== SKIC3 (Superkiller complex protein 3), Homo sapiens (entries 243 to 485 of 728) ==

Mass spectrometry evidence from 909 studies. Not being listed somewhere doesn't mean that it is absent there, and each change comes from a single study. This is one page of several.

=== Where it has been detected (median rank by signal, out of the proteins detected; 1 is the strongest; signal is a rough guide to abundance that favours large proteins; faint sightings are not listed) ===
* SIG-M5 cells — rank 1900 of 5800 (1 study)
* cardiac fibroblasts — rank 1200 of 2400 (1 study)
* MM.1S cells — rank 1900 of 5600 (8 studies, middle half 1600 to 2300)
* iPSC-derived microglia — rank 2000 of 6700 (2 studies, 1100 to 2900)
* A549 cells — rank 2000 of 6500 (23 studies, middle half 1200 to 2800)
* SW620 cells — rank 2000 of 6800 (3 studies, 340 to 2500)
* tear fluid — rank 1400 of 3200 (2 studies)
* MEG-01 cells — rank 2100 of 7300 (2 studies, 2000 to 2300)
* LNCaP AI cells — rank 2100 of 6700 (1 study)
* patient-derived tumoroids — rank 2000 of 6600 (1 study)
* MCF10A cells — rank 2100 of 7200 (5 studies, 450 to 3800)
* H441 cells — rank 2200 of 7700 (2 studies, 2100 to 2400)
* iPSC-derived myoblasts — rank 1900 of 5700 (1 study)
* A549 cells (Homo sapiens with Human adenovirus C serotype 5) — rank 1900 of 5600 (1 study)
* cortical organoids — rank 1800 of 4900 (4 studies, 560 to 2400)
* A549 cells (Homo sapiens with Influenza A virus) — rank 2100 of 7100 (4 studies, 1300 to 2800)
* cartilage chondrocytes — rank 1400 of 3100 (1 study)
* Mono-Mac-6 cells — rank 2000 of 6000 (1 study)
* myocardium — rank 2000 of 6000 (1 study)
* SK-OV-3 cells — rank 1800 of 4800 (3 studies, 1600 to 1800)
* PNT1A cells — rank 1900 of 5300 (1 study)
* monocyte-derived macrophages — rank 1900 of 5700 (3 studies, 250 to 2600)
* hepatocyte-like cells — rank 1500 of 3300 (1 study)
* SK-N-BE(2) cells (Homo sapiens with Human alphaherpesvirus 3) — rank 1900 of 5600 (1 study)
* bone marrow mesenchymal stromal cells — rank 1800 of 4800 (2 studies, 1200 to 2400)
* brain microvascular endothelial cells — rank 2000 of 5900 (2 studies, 1600 to 2400)
* nasal epithelium ALI culture — rank 1700 of 4300 (1 study)
* OECM-1 cells — rank 2100 of 6700 (1 study)
* AMO-1 cells — rank 1900 of 5300 (1 study)
* JHOC-5 cells — rank 2100 of 6900 (2 studies, 1800 to 2500)
* SKM-1 cells — rank 2000 of 6000 (1 study)
* iPS cells — rank 1600 of 3800 (4 studies, 1400 to 3400)
* T-ALL cells — rank 2300 of 7500 (1 study)
* endothelial colony forming cells — rank 2400 of 8300 (1 study)
* iPSC-derived cardioids — rank 1800 of 4600 (1 study)
* Calu-3 cells (Homo sapiens with Severe acute respiratory syndrome coronavirus 2) — rank 2300 of 7400 (4 studies, 260 to 2800)
* lung — rank 1800 of 4700 (7 studies, 1300 to 2800)
* white matter — rank 1900 of 5200 (2 studies, 1400 to 2400)
* SEM cells — rank 2400 of 8100 (1 study)
* A2780 cells — rank 2300 of 7300 (3 studies, 2000 to 3200)
* macrophages — rank 1600 of 3600 (2 studies, 1400 to 1800)
* differentiated neurons — rank 1500 of 3200 (1 study)
* nasal epithelium ALI culture (Homo sapiens with Severe acute respiratory syndrome coronavirus 2) — rank 1700 of 4300 (1 study)
* EOL-1 cells — rank 2000 of 5900 (1 study)
* HMy2.C1R cells — rank 2400 of 7700 (1 study)
* MM6 cells — rank 2100 of 5900 (1 study)
* SD-1 cells — rank 2000 of 5700 (1 study)
* paraganglioma — rank 1600 of 3500 (1 study)
* cerebral organoids — rank 2000 of 5400 (5 studies, 940 to 2400)
* ovarian tumor — rank 2300 of 7300 (3 studies, 1900 to 3000)
* ovarian carcinoma — rank 1800 of 4400 (1 study)
* MelJuSo cells — rank 2200 of 6700 (1 study)
* U2OS cells — rank 2200 of 6700 (12 studies, middle half 1300 to 2800)
* Purkinje cells — rank 1600 of 3400 (1 study)
* H9 embryonic stem cells — rank 1800 of 4600 (1 study)
* skin fibroblasts — rank 1700 of 3900 (8 studies, middle half 1600 to 2000)
* U251 cells — rank 2000 of 5400 (3 studies, 800 to 2600)
* lymphoma cell lines — rank 2600 of 9100 (1 study)
* HFF-1 cells (Homo sapiens with Monkeypox virus) — rank 1500 of 3000 (1 study)
* HepAD38 cells — rank 1800 of 4400 (1 study)
* SW480 cells — rank 2500 of 7900 (5 studies, 2200 to 3600)
* BE(2)-C cells — rank 2000 of 5400 (2 studies, 1600 to 2500)
* skeletal muscle fibers — rank 1400 of 2400 (1 study)
* heart left ventricle — rank 2000 of 5500 (1 study)
* SK-MEL-147 cells — rank 2500 of 8000 (1 study)
* granulosa cells — rank 2000 of 5200 (2 studies, 1700 to 2300)
* A549-ACE2 cells (Homo sapiens with Severe acute respiratory syndrome coronavirus 2) — rank 2100 of 5700 (3 studies, 1100 to 3400)
* HPAF-II cells — rank 1600 of 3400 (2 studies, 1300 to 1900)
* A549-ACE2 cells — rank 2100 of 5700 (3 studies, 1100 to 3300)
* iPSC-derived endothelial cells — rank 2300 of 6700 (1 study)
* liver spheroids — rank 2200 of 5900 (1 study)
* HPNE cells — rank 2000 of 4900 (1 study)
* DKFZ-BT40 cells — rank 2100 of 5600 (1 study)
* Huh7 cells (Homo sapiens with Severe acute respiratory syndrome coronavirus 2) — rank 2400 of 7600 (1 study)
* ES-2 cells — rank 1900 of 4800 (1 study)
* KYSE-270 cells — rank 2500 of 8300 (1 study)
* brown adipocytes — rank 1600 of 3100 (1 study)
* blood neutrophils — rank 1800 of 4000 (5 studies, 580 to 2600)
* colon mucosa — rank 1900 of 4600 (2 studies)
* RPE1 cells — rank 2000 of 5100 (2 studies, 1100 to 2900)
* prostate — rank 1900 of 4700 (2 studies, 1700 to 2200)
* Huh7 cells (Homo sapiens with SARS coronavirus) — rank 2300 of 6500 (1 study)
* breast — rank 2300 of 6600 (2 studies, 1800 to 2800)
* dental pulp stem cells — rank 1900 of 4400 (1 study)
* SUM159PT cells — rank 2200 of 6000 (4 studies, 600 to 3900)
* trophectoderm stem cells — rank 1600 of 3000 (1 study)
* T47D cells — rank 2100 of 5600 (5 studies, 360 to 2900)
* KARPAS-45 cells — rank 1700 of 3400 (1 study)
* thoracic aorta — rank 2400 of 6800 (1 study)
* OCI-AML2 cells — rank 2100 of 5200 (2 studies, 1700 to 2400)
* LOUCY cells — rank 1700 of 3600 (1 study)
* BT40 cells — rank 2000 of 4600 (1 study)
* glioblastoma stem cells — rank 1700 of 3400 (1 study)
* MOLM-13 cells — rank 2500 of 7600 (2 studies, 2300 to 2700)
* iPSC-derived cortical neurons — rank 2100 of 5500 (2 studies, 1700 to 2500)
* PLB-985 cells — rank 2200 of 5900 (1 study)
* esophagus — rank 2200 of 5900 (2 studies, 1300 to 3200)
* neuroepithelial stem cells — rank 1700 of 3200 (1 study)
* Panc-1 cells — rank 2400 of 6600 (5 studies, 1100 to 2600)
* AML blasts — rank 2200 of 5800 (2 studies, 1600 to 2900)
* OCI-AML5 cells — rank 2200 of 5900 (1 study)
* skin tumor — rank 2400 of 6500 (1 study)
* limbal epithelial stem cells — rank 1900 of 4100 (1 study)
* induced regulatory T cells — rank 1700 of 3500 (1 study)
* pancreatic duct-like organoids — rank 1900 of 4200 (1 study)
* Hs 578T cells — rank 2200 of 5600 (2 studies, 1400 to 3000)
* RD cells — rank 2600 of 7700 (2 studies)
* HepaRG cells — rank 1400 of 2400 (1 study)
* kidney — rank 1900 of 4200 (4 studies, 1800 to 2400)
* HEK293T cells — rank 2200 of 5700 (35 studies, middle half 1800 to 2800)
* iPSC-derived cardiomyocytes — rank 2300 of 6100 (6 studies, 1500 to 3000)
* podocytes — rank 1500 of 2400 (1 study)
* gingival fibroblasts (Homo sapiens with Human alphaherpesvirus 1) — rank 2200 of 5200 (1 study)
* HFF-1 cells (Homo sapiens with Human betaherpesvirus 5) — rank 2100 of 5100 (1 study)
* OCI-AML3 cells — rank 2200 of 5200 (2 studies, 2000 to 2400)
* HFF-1 cells — rank 2100 of 4700 (4 studies, 1900 to 2600)
* CHP-212 cells — rank 1300 of 1900 (1 study)
* Caco-2 cells — rank 2200 of 5200 (5 studies, 140 to 3500)
* EA.hy926 cells — rank 2700 of 7900 (2 studies, 2100 to 3200)
* H1299 cells — rank 2600 of 7300 (3 studies, 2500 to 2700)
* umbilical vein endothelial cells — rank 2300 of 5900 (3 studies, 1600 to 2300)
* aortic smooth muscle cells — rank 2200 of 5300 (1 study)
* right atrium — rank 2200 of 5200 (2 studies, 1900 to 2500)
* MCF-7 cells — rank 2400 of 6400 (20 studies, middle half 1700 to 2900)
* breast tumor — rank 2100 of 4700 (4 studies, 1300 to 2700)
* THP-1 cells (Homo sapiens with Semliki Forest virus) — rank 2100 of 4900 (1 study)
* SiHa cells (Homo sapiens with Human papillomavirus type 16) — rank 1900 of 3900 (1 study)
* HL-60 cells — rank 2300 of 5700 (3 studies, 1900 to 2300)
* DKFZ-BT66 cells — rank 2300 of 5700 (1 study)
* adrenal gland — rank 2500 of 6900 (2 studies, 2100 to 3000)
* HT-29 cells — rank 2800 of 8300 (4 studies, 930 to 4900)
* QBI-293 cells — rank 2600 of 7000 (1 study)
* LM2 cells — rank 2600 of 7400 (1 study)
* P12-ICHIKAWA cells — rank 1800 of 3300 (1 study)
* olfactory neuroepithelial cells — rank 1700 of 2900 (1 study)
* bronchial epithelial cells (Homo sapiens with Severe acute respiratory syndrome-related coronavirus) — rank 2300 of 5400 (1 study)
* lung tumor — rank 2300 of 5700 (4 studies, 1100 to 3300)
* peripheral blood leukemia cells — rank 2300 of 5600 (3 studies, 1900 to 2600)
* left atrium — rank 2300 of 5300 (1 study)
* SW480 and SW620 cells — rank 1900 of 3700 (1 study)
* liver — rank 2200 of 4900 (13 studies, middle half 1900 to 3200)
* H4 neuroglioma cells — rank 1800 of 3500 (1 study)
* bone marrow mesenchymal progenitor cells — rank 1800 of 3500 (1 study)
* N/TERT keratinocytes — rank 2200 of 4700 (1 study)
* prostate cancer organoids — rank 2600 of 7100 (1 study)
* astrocytes (Homo sapiens with Severe acute respiratory syndrome coronavirus 2) — rank 2400 of 5600 (1 study)
* MV4-11 cells — rank 2600 of 6700 (5 studies, 1700 to 3100)
* conventional CD4+ T cells — rank 1700 of 3000 (1 study)
* bronchoalveolar lavage fluid — rank 2200 of 4600 (1 study)
* lung adenocarcinoma cells — rank 2700 of 7100 (2 studies, 2200 to 3200)
* Calu-3 cells — rank 2700 of 7400 (2 studies, 2300 to 3200)
* KG-1 cells — rank 2500 of 6000 (1 study)
* HUVEC-CS cells — rank 2400 of 5900 (1 study)
* lymphoblastoid cells — rank 1600 of 2700 (1 study)
* RPTEC/TERT1 cells — rank 2000 of 4000 (1 study)
* astrocytes — rank 2200 of 4800 (2 studies, 2100 to 2300)
* ERα-CALUX cells — rank 2200 of 4700 (1 study)
* CaOV3 cells — rank 2300 of 5000 (1 study)
* HepG2 cells — rank 2600 of 6700 (17 studies, middle half 2200 to 3400)
* 2102Ep cells — rank 1800 of 3200 (1 study)
* SeAx cells — rank 1900 of 3500 (1 study)
* MKL-1 cells (Homo sapiens with Merkel cell polyomavirus) — rank 2000 of 3900 (1 study)
* SK-MEL-2 cells — rank 2600 of 6600 (1 study)
* NCI-H660 cells — rank 3100 of 9500 (1 study)
* thyroid gland — rank 2100 of 4100 (2 studies, 1200 to 2900)
* SNU-387 cells — rank 2600 of 6300 (2 studies, 2100 to 3000)
* brain — rank 2300 of 5100 (3 studies, 1800 to 2800)
* PL-21 cells — rank 2400 of 5700 (1 study)
* colon goblet cells — rank 2700 of 6800 (1 study)
* colon — rank 2100 of 4400 (4 studies, 1800 to 2600)
* bronchial epithelial cells (Homo sapiens with Severe acute respiratory syndrome coronavirus 2) — rank 2400 of 5400 (1 study)
* left ventricle — rank 2400 of 5600 (4 studies, 2200 to 3300)
* trophoblast stem cells — rank 2400 of 5200 (2 studies, 1500 to 3200)
* iPSC-derived astrocytes — rank 2700 of 6800 (3 studies, 1300 to 2800)
* ALL-SIL cells — rank 1900 of 3300 (1 study)
* KMS-34 cells — rank 2200 of 4700 (1 study)
* CD3+ T cells — rank 1800 of 3100 (1 study)
* peripheral blood leukocytes — rank 2100 of 4100 (1 study)
* diffuse intrinsic pontine glioma cells — rank 1900 of 3300 (1 study)
* THP-1 cells — rank 2500 of 5900 (12 studies, middle half 2100 to 2800)
* PEER cells — rank 1900 of 3400 (1 study)
* cultured adipocytes — rank 2600 of 6000 (1 study)
* ileum — rank 2000 of 3500 (1 study)
* mobilized peripheral blood CD34+ cells — rank 3000 of 8300 (1 study)
* 22Rv1 cells — rank 2600 of 6000 (4 studies, 1900 to 4500)
* skeletal muscle — rank 2100 of 4200 (5 studies, 1400 to 2500)
* craniopharyngioma — rank 2000 of 3600 (1 study)
* skin organoid epidermis — rank 2800 of 7100 (1 study)
* KG-1a cells — rank 2600 of 6000 (1 study)
* LPS141 cells — rank 2700 of 6600 (1 study)
* AC16 cells — rank 2700 of 6500 (2 studies, 2500 to 2900)
* EBC-1 cells — rank 2800 of 7100 (1 study)
* keratinocytes — rank 2200 of 4100 (6 studies, 1700 to 2500)
* cardiac microtissue — rank 1900 of 3300 (1 study)
* DAOY cells — rank 2800 of 7000 (1 study)
* LX-2 cells — rank 2900 of 7300 (2 studies, 1800 to 3900)
* activated CD4+ T cells — rank 2000 of 3400 (1 study)
* BJ-5ta cells — rank 2700 of 6400 (1 study)
* iPSC-derived podocytes — rank 2000 of 3400 (1 study)
* left ventricle myocardium — rank 1800 of 2700 (1 study)
* placental villi — rank 1900 of 3200 (1 study)
* peripheral blood AML blasts — rank 2500 of 5500 (1 study)
* A431 cells — rank 3000 of 7900 (3 studies, 3000 to 4900)
* H1975 cells — rank 1900 of 3000 (1 study)
* astrocytes (Homo sapiens with Human immunodeficiency virus 1 with Severe acute respiratory syndrome coronavirus 2) — rank 2600 of 5600 (1 study)
* NCI-H1975 cells — rank 2500 of 5500 (2 studies, 2100 to 2900)
* dermal fibroblasts — rank 2600 of 5700 (8 studies, middle half 1700 to 2800)
* HMC3 cells — rank 3100 of 8100 (2 studies, 2000 to 4100)
* SU-DIPGXIII cells — rank 1800 of 2600 (1 study)
* HLE-B3 cells — rank 2400 of 4600 (1 study)
* OVSAHO cells — rank 2400 of 5000 (1 study)
* epidermis of skin equivalent — rank 2100 of 3700 (1 study)
* meibomian gland carcinoma cells — rank 2100 of 3800 (1 study)
* hepatocyte spheroids — rank 2100 of 3700 (1 study)
* iPSC-derived macrophages — rank 3000 of 7200 (2 studies, 2300 to 3600)
* HPB-ALL cells — rank 2000 of 3200 (1 study)
* placental villi (Homo sapiens with Zika virus) — rank 2000 of 3200 (1 study)
* Huh7 cells — rank 3000 of 7400 (9 studies, middle half 2500 to 4000)
* honeycomb cyst airway — rank 2100 of 3500 (1 study)
* iPSC-derived midbrain progenitor cells — rank 2900 of 6700 (1 study)
* UT-7 cells — rank 2700 of 5900 (1 study)
* brain organoids (Homo sapiens with Oropouche virus) — rank 2600 of 5200 (1 study)
* neural stem cells — rank 3200 of 8400 (2 studies, 2800 to 3700)
* NT2-D1 cells — rank 2400 of 4800 (1 study)
* Expi293F cells — rank 2100 of 3400 (1 study)
* pluripotent stem cell-derived neurons — rank 2300 of 4100 (1 study)
* LP-1 cells — rank 3200 of 8100 (1 study)
* MOLT-16 cells — rank 2100 of 3400 (1 study)
* THP-1 macrophages — rank 2700 of 5500 (7 studies, 280 to 3600)
* neuroblastoma cells — rank 2200 of 3800 (1 study)
* H1792 cells — rank 1900 of 2900 (1 study)
* OMM2.5 cells — rank 2100 of 3400 (1 study)
* H226 cells — rank 2000 of 3100 (1 study)
* induced hepatocytes — rank 2800 of 5900 (1 study)
* SK-N-BE(2)-C cells — rank 2500 of 4700 (1 study)
* SK-HEP-1 cells — rank 2200 of 3600 (1 study)
* internal thoracic artery endothelial cells — rank 2000 of 3000 (1 study)
* pancreatic cancer cells — rank 2900 of 6300 (1 study)
* Jurkat cells — rank 3000 of 6800 (11 studies, middle half 2500 to 3900)
* gastric cancer cell lines — rank 3200 of 7500 (1 study)
* intestinal organoid monolayers (Homo sapiens with microbial community) — rank 2900 of 6300 (1 study)
* SK-N-SH cells (Homo sapiens with Severe acute respiratory syndrome coronavirus 2) — rank 2500 of 4600 (1 study)
* CD4+ T cells — rank 3200 of 7700 (2 studies, 1900 to 4600)